## Chlamydomonas reinhardtii CHLRE_48g761197v5, Large ribosomal subunit protein uL3c

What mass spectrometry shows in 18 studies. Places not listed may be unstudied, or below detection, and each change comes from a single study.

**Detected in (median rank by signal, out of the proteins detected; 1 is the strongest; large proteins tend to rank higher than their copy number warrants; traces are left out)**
* cultured cells  no. 270 of 2700 (15 studies, middle half 230 to 380)

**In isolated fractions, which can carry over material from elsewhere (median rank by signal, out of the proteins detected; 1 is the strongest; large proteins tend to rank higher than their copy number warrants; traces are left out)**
* cultured cells, thylakoids  no. 390 of 2200 (1 study)

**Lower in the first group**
* very low CO2 (24 h) vs high CO2, in wild type — Chlamydomonas reinhardtii CC-4349 cells grown photoautotrophically — 1.7x (n=6)

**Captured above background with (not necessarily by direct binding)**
* HA-tagged uL5 pull-down (chloramphenicol) vs untagged control pull-down — anti-HA pull-downs from Chlamydomonas reinhardtii cells — 16x (n=3)
* HA-tagged uS3 pull-down (chloramphenicol) vs wild-type untagged control pull-down — anti-HA pull-downs from Chlamydomonas reinhardtii cells — 22x (n=3)
* uL5c-HA pull-down vs untagged control, both at 25 °C — anti-HA pull-downs of plastid ribosomes (uL5c-HA) from Chlamydomonas reinhardtii CC-1690 cells vs anti-HA pull-downs from Chlamydomonas reinhardtii CC-1690 cells without HA-tagged protein — 20x (n=3)
* uL5c-HA pull-down vs untagged control, both after 180 min at 40 °C — anti-HA pull-downs of plastid ribosomes (uL5c-HA) from Chlamydomonas reinhardtii CC-1690 cells vs anti-HA pull-downs from Chlamydomonas reinhardtii CC-1690 cells without HA-tagged protein — 18x (n=3)